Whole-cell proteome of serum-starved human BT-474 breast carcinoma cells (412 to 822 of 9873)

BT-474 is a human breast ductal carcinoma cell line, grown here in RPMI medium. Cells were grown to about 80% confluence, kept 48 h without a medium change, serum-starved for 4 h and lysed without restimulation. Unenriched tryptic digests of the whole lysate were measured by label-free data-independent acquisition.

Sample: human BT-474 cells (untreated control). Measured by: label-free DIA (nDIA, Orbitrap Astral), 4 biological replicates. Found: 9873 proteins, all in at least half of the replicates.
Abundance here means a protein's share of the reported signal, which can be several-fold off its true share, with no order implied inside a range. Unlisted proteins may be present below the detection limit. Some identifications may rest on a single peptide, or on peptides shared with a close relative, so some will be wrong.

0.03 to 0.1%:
ACAT1
ACLY
ACO2
ACTR2
ACTR3
ADSS2
AHSA1
AK1
ALDH4A1
ALDH7A1
ALDH9A1
ANP32B
ANXA3
AP1B1
ARF6
ARHGAP1
ARPC5
ARPC5L
ATP1A1
ATP5F1C
ATP5F1D
ATP5MF
ATP5MG
AURKC
BLVRA
CAPNS1
CAPRIN1
CAPZA2
CBX5
CCT5
CD9
CDC37
CDC42
COPB2
COPE
COX7A2
CSRP1
CTTN
CYB5B
CYC1
DBN1
DCXR
DDB1
DDT
DDX21
DDX3X
DEK
DHRS2
DHX15
DLD
DLST
DYNC1H1
ECH1
EEF1E1
EIF3B
EIF3G
EIF4A3
EIF4B
EIF4G1
EIF5
EIF5B
ELAVL1
ESYT1
ETF1
EWSR1
EZR
FBL
FEN1
FUBP1
GARS1
GET3
GGCT
GLOD4
GMPS
GSN
GSR
GSS
GTF2I
H1-0
H1-10
HADHA
HDGF
HK1
HNRNPF
HNRNPH3
HSD17B10
HSD17B4
HSP90AB3P
HSPA4
IARS1
IDH1
IDI1
IMPDH2
IQGAP1
KHDRBS1
KPNA2
LAMP1
LAMP2
LAP3
LMAN2
LMNB2
LSM3
LYPLA1
MAGOHB
MAP4
MAPRE1
MARCKS
MAT2A
MGST1
MGST3
MYH14
NAP1L4
NARS1
NASP
NIBAN2
NIPSNAP1
PABPC4
PABPN1
PAFAH1B2
PAFAH1B3
PDAP1
PEPD
PGRMC1
PLEC
PPP2CA
PSAT1
PSMA3
PSMA7
PSMB1
PSMB2
PSMB6
PSMC1
PSMC3
PSMC5
PSMD3
PSMD5
PSME2
PTGES3
PTPA
PYCR1
RAB10
RAB14
RAB3D
RAB5A
RAB5C
RALY
RANBP1
RARS1
RBBP4
RBBP7
RBM3
RCC2
RNH1
RNPEP
RPL18A
RPL3
RPL32
RPL36
RPN2
RPS10P5
RPS17
RPS24
RPS26
RSL1D1
RUVBL2
S100A16
SCRN1
SEC61A1
SEPTIN11
SEPTIN2
SEPTIN9
SF3B1
SLC1A5
SLC2A1
SLC3A2
SLIRP
SND1
SNRPA1
SNRPD1
SNRPE
SNU13
SP140L
SRI
SRM
SRP9
SRSF2
SRSF4
SRSF9
SUPT16H
TARDBP
TARS1
TARS3
TMED10
TMED9
TMX1
TOMM34
TOP2B
TPD52
TUBB3
TXNDC17
TXNL1
UBE2K
UBE2NL
UGDH
UQCRC2
VCL
VIM
VPS35
YWHAH
ZYX

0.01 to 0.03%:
AARS1
ABCF1
ACADVL
ACAT2
ACOT1
ACOT13
ACOT7
ADIRF
AGR2
AIFM1
AK2
ALDH18A1
ANXA11
AP2B1
API5
ARCN1
ARF5
ARMT1
ARPC1B
ATP1A3
ATP2A2
ATP6V1A
BZW1
BZW2
CAD
CARHSP1
CAT
CBR3
CLIC4
CMPK1
COMT
COPZ1
COX6C
CPNE1
CPNE3
CPS1
CPSF6
CPT1A
CSNK2A1
CTNNA1
CYFIP1
DAD1
DDX1
DDX6
DHCR24
DNAJB1
DNM2
DNM3
DPY30
DYNLL1
ECHS1
ECI2
EDF1
EHD1
EHD3
EIF1B
EIF2S1
EIF2S3
EIF3A
EIF3C
EIF3I
EIF3J
EIF4E
ERBB4
ERGIC1
FARSA
FDPS
FKBP1A
GART
GLRX3
GNAI1
GOT1
HARS1
HDAC1
HDLBP
HINT1
HMGN1
HNRNPR
HP1BP3
HSD17B12
IDE
IMMT
IPO5
ISOC1
JPT1
JPT2
KARS1
KIF5B
KIF5C
LMAN1
MARS1
MCM2
MCM3
MCM4
MCM6
MCM7
MRPS27
MTCH2
MTPN
NAMPT
NANS
NAXE
NDUFA5
NDUFA8
NDUFS3
NOP58
NPM3
NUDT21
NUTF2
PDCD5
PDCD6IP
PDHA1
PDLIM1
PFDN2
PFDN6
PFKP
PGAM5
PHYHIP
PNN
PNP
PPP1CC
PPP1R14B
PRPF19
PRPF8
PRPS2
PSMA2
PSMB3
PSMB5
PSMB7
PSMC2
PSMC4
PSMC6
PSMD1
PSMD11
PSMD14
PSMD2
PSMD4
PSME3
PSMF1
PSPC1
PTPN1
PUF60
PYGB
QARS1
RAB6A
RAC1
RAD23A
RBM14
RBM39
RPL10
RPL39/RPL39P5
RPS21
RPS27
RTCB
SAFB2
SAR1A
SARNP
SARS1
SCP2
SEC22B
SEC31A
SEPTIN7
SERBP1
SF1
SF3A3
SF3B2
SLC25A11
SLC25A13
SLC25A4
SNRNP70
SNRPA
SNRPGP15
SPTBN2
SQOR
SRRM2
SRSF10
SRSF6
SSRP1
STAU1
STRAP
TBCA
TECR
TIA1
TIMM13
TIMM50
TMEM109
TMEM205
TNPO2
TOMM40
TOP1
TPT1
TRA2B
TSN
TUBA1C
U2AF1
UBE2L3
UGP2
VARS1
VPS26A
VPS4B
XPO1